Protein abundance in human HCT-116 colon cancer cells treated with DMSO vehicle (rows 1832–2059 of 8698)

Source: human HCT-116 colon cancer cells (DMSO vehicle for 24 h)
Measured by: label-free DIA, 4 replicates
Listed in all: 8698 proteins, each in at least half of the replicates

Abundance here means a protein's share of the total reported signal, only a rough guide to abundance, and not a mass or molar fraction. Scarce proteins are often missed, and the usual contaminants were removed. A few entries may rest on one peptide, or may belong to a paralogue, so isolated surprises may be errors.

ASF1B – Histone chaperone ASF1B [Q9NVP2] [62 ppm]
MRPL50 – Large ribosomal subunit protein mL50 [Q8N5N7] [62 ppm]
POLR2D – DNA-directed RNA polymerase II subunit RPB4 [O15514] [62 ppm]
PNPT1 – Polyribonucleotide nucleotidyltransferase 1, mitochondrial [Q8TCS8] [62 ppm]
ASL – Argininosuccinate lyase [P04424] [62 ppm]
YTHDF2 – YTH domain-containing family protein 2 [Q9Y5A9] [62 ppm]
UBE2A – Ubiquitin-conjugating enzyme E2 A [P49459] [62 ppm]
FAF1 – FAS-associated factor 1 [Q9UNN5] [62 ppm]
MFN2 – Mitofusin-2 [O95140] [62 ppm]
OTUD6B – Deubiquitinase OTUD6B [Q8N6M0] [62 ppm]
EPS8 – Epidermal growth factor receptor kinase substrate 8 [Q12929] [62 ppm]
AK3 – GTP:AMP phosphotransferase AK3, mitochondrial [Q9UIJ7] [62 ppm]
NLE1 – Notchless protein homolog 1 [Q9NVX2] [62 ppm]
PGM1 – Phosphoglucomutase-1 [P36871] [62 ppm]
MRPS28 – Small ribosomal subunit protein bS1m [Q9Y2Q9] [61 ppm]
VPS25 – Vacuolar protein-sorting-associated protein 25 [Q9BRG1] [61 ppm]
FKBP10 – Peptidyl-prolyl cis-trans isomerase FKBP10 [Q96AY3] [61 ppm]
TIMM44 – Mitochondrial import inner membrane translocase subunit TIM44 [O43615] [61 ppm]
SEPHS1 – Selenide, water dikinase 1 [P49903] [61 ppm]
DARS2 – Aspartate--tRNA ligase, mitochondrial [Q6PI48] [61 ppm]
SPTLC1 – Serine palmitoyltransferase 1 [O15269] [61 ppm]
DDX54 – ATP-dependent RNA helicase DDX54 [Q8TDD1] [61 ppm]
KPNA4 – Importin subunit alpha-3 [O00629] [61 ppm]
NSA2 – Ribosome biogenesis protein NSA2 homolog [O95478] [61 ppm]
LAMTOR5 – Ragulator complex protein LAMTOR5 [O43504] [61 ppm]
ISG15 – Ubiquitin-like protein ISG15 [P05161] [61 ppm]
SRPK1 – SRSF protein kinase 1 [Q96SB4] [61 ppm]
RELCH – RAB11-binding protein RELCH [Q9P260] [61 ppm]
ZC3H15 – Zinc finger CCCH domain-containing protein 15 [Q8WU90] [61 ppm]
RCN2 – Reticulocalbin-2 [Q14257] [61 ppm]
SNX1 – Sorting nexin-1 [Q13596] [61 ppm]
POLRMT – DNA-directed RNA polymerase, mitochondrial [O00411] [61 ppm]
THUMPD1 – THUMP domain-containing protein 1 [Q9NXG2] [61 ppm]
NDUFA4 – Cytochrome c oxidase subunit NDUFA4 [O00483] [61 ppm]
PAIP1 – Polyadenylate-binding protein-interacting protein 1 [Q9H074] [61 ppm]
OXCT1 – Succinyl-CoA:3-ketoacid coenzyme A transferase 1, mitochondrial [P55809] [61 ppm]
GPHN – Gephyrin [Q9NQX3] [61 ppm]
ACYP1 – Acylphosphatase-1 [P07311] [61 ppm]
LAD1 – Ladinin-1 [O00515] [61 ppm]
UFL1 – E3 UFM1-protein ligase 1 [O94874] [61 ppm]
CSTF1 – Cleavage stimulation factor subunit 1 [Q05048] [60 ppm]
NCBP2 – Nuclear cap-binding protein subunit 2 [P52298] [60 ppm]
CWF19L1 – CWF19-like protein 1 [Q69YN2] [60 ppm]
CBFB – Core-binding factor subunit beta [Q13951] [60 ppm]
WDR18 – WD repeat-containing protein 18 [Q9BV38] [60 ppm]
FLII – Protein flightless-1 homolog [Q13045] [60 ppm]
MRPL34 – Large ribosomal subunit protein bL34m [Q9BQ48] [60 ppm]
YLPM1 – YLP motif-containing protein 1 [P49750] [60 ppm]
SPCS1 – Signal peptidase complex subunit 1 [Q9Y6A9] [60 ppm]
LRRK1 – Leucine-rich repeat serine/threonine-protein kinase 1 [Q38SD2] [60 ppm]
ADISSP – Adipose-secreted signaling protein [Q9GZN8] [60 ppm]
LSM2 – U6 snRNA-associated Sm-like protein LSm2 [Q9Y333] [60 ppm]
PUM1 – Pumilio homolog 1 [Q14671] [60 ppm]
COQ6 – Ubiquinone biosynthesis monooxygenase COQ6, mitochondrial [Q9Y2Z9] [60 ppm]
SOCS6 – Suppressor of cytokine signaling 6 [O14544] [60 ppm]
PELO – Protein pelota homolog [Q9BRX2] [60 ppm]
MANF – Mesencephalic astrocyte-derived neurotrophic factor [P55145] [59 ppm]
EPB41/EPB41L1 – Protein 4.1 [P11171] [59 ppm]
PON2 – Serum paraoxonase/arylesterase 2 [Q15165] [59 ppm]
DPYSL3/DPYSL2 – Dihydropyrimidinase-related protein 3 [Q14195] [59 ppm]
POLR2B – DNA-directed RNA polymerase II subunit RPB2 [P30876] [59 ppm]
NCAPD2 – Condensin complex subunit 1 [Q15021] [59 ppm]
MYO6 – Unconventional myosin-VI [Q9UM54] [59 ppm]
PMM2 – Phosphomannomutase 2 [O15305] [59 ppm]
ENO2 – Gamma-enolase [P09104] [59 ppm]
RPS6KA3/RPS6KA1 – Ribosomal protein S6 kinase alpha-3 [P51812] [59 ppm]
LARP4B – La-related protein 4B [Q92615] [59 ppm]
SH3GL1 – Endophilin-A2 [Q99961] [59 ppm]
CD46 – Membrane cofactor protein [P15529] [59 ppm]
SH3BGRL – Adapter SH3BGRL [O75368] [59 ppm]
NIFK – MKI67 FHA domain-interacting nucleolar phosphoprotein [Q9BYG3] [59 ppm]
MRPS26 – Small ribosomal subunit protein mS26 [Q9BYN8] [59 ppm]
DNAJC8 – DnaJ homolog subfamily C member 8 [O75937] [59 ppm]
GNS – N-acetylglucosamine-6-sulfatase [P15586] [59 ppm]
RABGGTB – Geranylgeranyl transferase type-2 subunit beta [P53611] [59 ppm]
AGFG1 – Arf-GAP domain and FG repeat-containing protein 1 [P52594] [59 ppm]
NDUFS8 – NADH dehydrogenase [ubiquinone] iron-sulfur protein 8, mitochondrial [O00217] [59 ppm]
DFFA – DNA fragmentation factor subunit alpha [O00273] [59 ppm]
NCBP1 – Nuclear cap-binding protein subunit 1 [Q09161] [59 ppm]
TOM1L1 – TOM1-like protein 1 [O75674] [59 ppm]
DNTTIP2 – Deoxynucleotidyltransferase terminal-interacting protein 2 [Q5QJE6] [59 ppm]
GMPPA – Mannose-1-phosphate guanylyltransferase regulatory subunit alpha [Q96IJ6] [59 ppm]
ACTBL2 – Beta-actin-like protein 2 [Q562R1] [59 ppm]
RALA – Ras-related protein Ral-A [P11233] [58 ppm]
AAMP – Angio-associated migratory cell protein [Q13685] [58 ppm]
SCYL1 – N-terminal kinase-like protein [Q96KG9] [58 ppm]
LACTB2 – Endoribonuclease LACTB2 [Q53H82] [58 ppm]
GMPPB – Mannose-1-phosphate guanylyltransferase catalytic subunit beta [Q9Y5P6] [58 ppm]
HTATIP2 – Protein HTATIP2 [Q9BUP3] [58 ppm]
EIF1AX – Eukaryotic translation initiation factor 1A, X-chromosomal [P47813] [58 ppm]
NOP16 – Nucleolar protein 16 [Q9Y3C1] [58 ppm]
HTATSF1 – 17S U2 SnRNP complex component HTATSF1 [O43719] [58 ppm]
CKM/CKB – Creatine kinase M-type [P06732] [58 ppm]
NCOA5 – Nuclear receptor coactivator 5 [Q9HCD5] [58 ppm]
NDUFA13 – NADH dehydrogenase [ubiquinone] 1 alpha subcomplex subunit 13 [Q9P0J0] [58 ppm]
HADH – Hydroxyacyl-coenzyme A dehydrogenase, mitochondrial [Q16836] [58 ppm]
ITGA6 – Integrin alpha-6 [P23229] [58 ppm]
MRPL47 – Large ribosomal subunit protein uL29m [Q9HD33] [58 ppm]
PFDN1 – Prefoldin subunit 1 [O60925] [58 ppm]
MAP1S – Microtubule-associated protein 1S [Q66K74] [58 ppm]
PPP6C – Serine/threonine-protein phosphatase 6 catalytic subunit [O00743] [58 ppm]
EIF2B5 – Translation initiation factor eIF2B subunit epsilon [Q13144] [58 ppm]
UBE2O – (E3-independent) E2 ubiquitin-conjugating enzyme [Q9C0C9] [58 ppm]
PSAP – Prosaposin [P07602] [58 ppm]
NXN – Nucleoredoxin [Q6DKJ4] [58 ppm]
CDK11B – Cyclin-dependent kinase 11B [P21127] [58 ppm]
NDUFV1 – NADH dehydrogenase [ubiquinone] flavoprotein 1, mitochondrial [P49821] [58 ppm]
EIF2AK2 – Interferon-induced, double-stranded RNA-activated protein kinase [P19525] [58 ppm]
WDR48 – WD repeat-containing protein 48 [Q8TAF3] [58 ppm]
CDV3 – Protein CDV3 homolog [Q9UKY7] [57 ppm]
SLX9 – Ribosome biogenesis protein SLX9 homolog [Q9NSI2] [57 ppm]
PLP2 – Proteolipid protein 2 [Q04941] [57 ppm]
MRPL43 – Large ribosomal subunit protein mL43 [Q8N983] [57 ppm]
DHFR – Dihydrofolate reductase [P00374] [57 ppm]
NUP214 – Nuclear pore complex protein Nup214 [P35658] [57 ppm]
ZMPSTE24 – CAAX prenyl protease 1 homolog [O75844] [57 ppm]
CORO1B – Coronin-1B [Q9BR76] [57 ppm]
RBM28 – RNA-binding protein 28 [Q9NW13] [57 ppm]
ILKAP – Integrin-linked kinase-associated serine/threonine phosphatase 2C [Q9H0C8] [57 ppm]
NUCB2 – Nucleobindin-2 [P80303] [57 ppm]
BLOC1S2 – Biogenesis of lysosome-related organelles complex 1 subunit 2 [Q6QNY1] [57 ppm]
SSR3 – Translocon-associated protein subunit gamma [Q9UNL2] [57 ppm]
NTMT1 – N-terminal Xaa-Pro-Lys N-methyltransferase 1 [Q9BV86] [57 ppm]
HMOX2 – Heme oxygenase 2 [P30519] [57 ppm]
LIMS1 – LIM and senescent cell antigen-like-containing domain protein 1 [P48059] [57 ppm]
CSNK1D/CSNK1E – Casein kinase I isoform delta [P48730] [57 ppm]
NDUFB5 – NADH dehydrogenase [ubiquinone] 1 beta subcomplex subunit 5, mitochondrial [O43674] [57 ppm]
DBNL – Drebrin-like protein [Q9UJU6] [57 ppm]
TMED4/TMED9 – Transmembrane emp24 domain-containing protein 4 [Q7Z7H5] [57 ppm]
OSBP – Oxysterol-binding protein 1 [P22059] [57 ppm]
SNX9 – Sorting nexin-9 [Q9Y5X1] [57 ppm]
SCYL2 – SCY1-like protein 2 [Q6P3W7] [57 ppm]
STUB1 – E3 ubiquitin-protein ligase CHIP [Q9UNE7] [57 ppm]
TRIP12 – E3 ubiquitin-protein ligase TRIP12 [Q14669] [57 ppm]
GADD45GIP1 – Large ribosomal subunit protein mL64 [Q8TAE8] [57 ppm]
SRPRA – Signal recognition particle receptor subunit alpha [P08240] [57 ppm]
GHITM – Growth hormone-inducible transmembrane protein [Q9H3K2] [57 ppm]
VPS4B/VPS4A – Vacuolar protein sorting-associated protein 4B [O75351] [57 ppm]
HINT2 – Adenosine 5'-monophosphoramidase HINT2 [Q9BX68] [57 ppm]
SRP54 – Signal recognition particle subunit SRP54 [P61011] [57 ppm]
PDCD2L – Programmed cell death protein 2-like [Q9BRP1] [57 ppm]
RRP15 – RRP15-like protein [Q9Y3B9] [57 ppm]
PKP2 – Plakophilin-2 [Q99959] [57 ppm]
HDHD5 – Haloacid dehalogenase-like hydrolase domain-containing 5 [Q9BXW7] [57 ppm]
GNA11 – Guanine nucleotide-binding protein subunit alpha-11 [P29992] [57 ppm]
CDK9 – Cyclin-dependent kinase 9 [P50750] [57 ppm]
POLR2A – DNA-directed RNA polymerase II subunit RPB1 [P24928] [57 ppm]
SMARCA4 – SWI/SNF-related matrix-associated actin-dependent regulator of chromatin subfamily A member 4 [P51532] [57 ppm]
IER3IP1 – Immediate early response 3-interacting protein 1 [Q9Y5U9] [57 ppm]
TRIP13 – Pachytene checkpoint protein 2 homolog [Q15645] [57 ppm]
NELFCD – Negative elongation factor C/D [Q8IXH7] [57 ppm]
CDC40 – Pre-mRNA-processing factor 17 [O60508] [56 ppm]
STK4/STK3 – Serine/threonine-protein kinase 4 [Q13043] [56 ppm]
MMS19 – MMS19 nucleotide excision repair protein homolog [Q96T76] [56 ppm]
DHX16 – Pre-mRNA-splicing factor ATP-dependent RNA helicase DHX16 [O60231] [56 ppm]
KYAT3 – Kynurenine--oxoglutarate transaminase 3 [Q6YP21] [56 ppm]
ALDH16A1 – Aldehyde dehydrogenase family 16 member A1 [Q8IZ83] [56 ppm]
NCSTN – Nicastrin [Q92542] [56 ppm]
WDHD1 – WD repeat and HMG-box DNA-binding protein 1 [O75717] [56 ppm]
OXSR1 – Serine/threonine-protein kinase OSR1 [O95747] [56 ppm]
SAP18 – Histone deacetylase complex subunit SAP18 [O00422] [56 ppm]
SERPINB5 – Serpin B5 [P36952] [56 ppm]
GBF1 – Golgi-specific brefeldin A-resistance guanine nucleotide exchange factor 1 [Q92538] [56 ppm]
PM20D2 – Xaa-Arg dipeptidase [Q8IYS1] [56 ppm]
RING1/RNF2 – E3 ubiquitin-protein ligase RING1 [Q06587] [56 ppm]
CNOT10 – CCR4-NOT transcription complex subunit 10 [Q9H9A5] [56 ppm]
PNN – Pinin [Q9H307] [56 ppm]
ASCC3 – Activating signal cointegrator 1 complex subunit 3 [Q8N3C0] [56 ppm]
RAP1A – Ras-related protein Rap-1A [P62834] [56 ppm]
SQSTM1 – Sequestosome-1 [Q13501] [56 ppm]
LARP7 – La-related protein 7 [Q4G0J3] [56 ppm]
SF3B6 – Splicing factor 3B subunit 6 [Q9Y3B4] [56 ppm]
AP3D1 – AP-3 complex subunit delta-1 [O14617] [56 ppm]
RAP2A/RAP2B/RAP2C – Ras-related protein Rap-2a [P10114] [56 ppm]
NUP54 – Nucleoporin p54 [Q7Z3B4] [56 ppm]
STX12 – Syntaxin-12 [Q86Y82] [56 ppm]
CHERP – Calcium homeostasis endoplasmic reticulum protein [Q8IWX8] [56 ppm]
PAPOLA/PAPOLG – Poly(A) polymerase alpha [P51003] [56 ppm]
EMC7 – Endoplasmic reticulum membrane protein complex subunit 7 [Q9NPA0] [56 ppm]
TST – Thiosulfate sulfurtransferase [Q16762] [55 ppm]
RSL24D1 – Probable ribosome biogenesis protein RLP24 [Q9UHA3] [55 ppm]
MAOB – Amine oxidase [flavin-containing] B [P27338] [55 ppm]
RPRD1B – Regulation of nuclear pre-mRNA domain-containing protein 1B [Q9NQG5] [55 ppm]
MRPL4 – Large ribosomal subunit protein uL4m [Q9BYD3] [55 ppm]
RAE1 – mRNA export factor RAE1 [P78406] [55 ppm]
MYH10 – Myosin-10 [P35580] [55 ppm]
NOA1 – Nitric oxide-associated protein 1 [Q8NC60] [55 ppm]
NUFIP1 – FMR1-interacting protein NUFIP1 [Q9UHK0] [55 ppm]
MCCC2 – Methylcrotonoyl-CoA carboxylase beta chain, mitochondrial [Q9HCC0] [55 ppm]
MRPS18B – Small ribosomal subunit protein mS40 [Q9Y676] [55 ppm]
TNPO3 – Transportin-3 [Q9Y5L0] [55 ppm]
ASS1 – Argininosuccinate synthase [P00966] [55 ppm]
SMAD3/SMAD2 – Mothers against decapentaplegic homolog 3 [P84022] [55 ppm]
SMG8 – Nonsense-mediated mRNA decay factor SMG8 [Q8ND04] [55 ppm]
SURF1 – Surfeit locus protein 1 [Q15526] [55 ppm]
RHOG – Rho-related GTP-binding protein RhoG [P84095] [55 ppm]
NDUFAF3 – NADH dehydrogenase [ubiquinone] 1 alpha subcomplex assembly factor 3 [Q9BU61] [55 ppm]
CCAR1 – Cell division cycle and apoptosis regulator protein 1 [Q8IX12] [55 ppm]
DCPS – m7GpppX diphosphatase [Q96C86] [55 ppm]
LSM14A – Protein LSM14 homolog A [Q8ND56] [55 ppm]
MYOF – Myoferlin [Q9NZM1] [55 ppm]
RNF114 – E3 ubiquitin-protein ligase RNF114 [Q9Y508] [55 ppm]
SEC24C – Protein transport protein Sec24C [P53992] [55 ppm]
SLC25A10 – Mitochondrial dicarboxylate carrier [Q9UBX3] [55 ppm]
NDUFAF2 – NADH dehydrogenase [ubiquinone] 1 alpha subcomplex assembly factor 2 [Q8N183] [55 ppm]
TARS3/TARS1 – Threonine--tRNA ligase 2, cytoplasmic [A2RTX5] [55 ppm]
FXR2 – RNA-binding protein FXR2 [P51116] [55 ppm]
CHCHD1 – Small ribosomal subunit protein mS37 [Q96BP2] [55 ppm]
SLC25A12/SLC25A13 – Electrogenic aspartate/glutamate antiporter SLC25A12, mitochondrial [O75746] [55 ppm]
SUPT6H – Transcription elongation factor SPT6 [Q7KZ85] [55 ppm]
MRPS2 – Small ribosomal subunit protein uS2m [Q9Y399] [55 ppm]
ARHGEF16 – Rho guanine nucleotide exchange factor 16 [Q5VV41] [55 ppm]
RPS19BP1 – Active regulator of SIRT1 [Q86WX3] [55 ppm]
POLDIP2 – Polymerase delta-interacting protein 2 [Q9Y2S7] [55 ppm]
IK – Protein Red [Q13123] [55 ppm]
CARM1 – Histone-arginine methyltransferase CARM1 [Q86X55] [55 ppm]
CASK – Peripheral plasma membrane protein CASK [O14936] [55 ppm]
TSG101 – Tumor susceptibility gene 101 protein [Q99816] [55 ppm]
POLD1 – DNA polymerase delta catalytic subunit [P28340] [55 ppm]
DDI2 – Protein DDI1 homolog 2 [Q5TDH0] [55 ppm]
TMEM205 – Transmembrane protein 205 [Q6UW68] [55 ppm]
SUCLG2 – Succinate--CoA ligase [GDP-forming] subunit beta, mitochondrial [Q96I99] [55 ppm]
UAP1/UAP1L1 – UDP-N-acetylhexosamine pyrophosphorylase [Q16222] [55 ppm]
CIAO1 – Probable cytosolic iron-sulfur protein assembly protein CIAO1 [O76071] [55 ppm]
PHF5A – PHD finger-like domain-containing protein 5A [Q7RTV0] [54 ppm]
TRRAP – Transformation/transcription domain-associated protein [Q9Y4A5] [54 ppm]
ACTR1A – Alpha-centractin [P61163] [54 ppm]
UBR4 – E3 ubiquitin-protein ligase UBR4 [Q5T4S7] [54 ppm]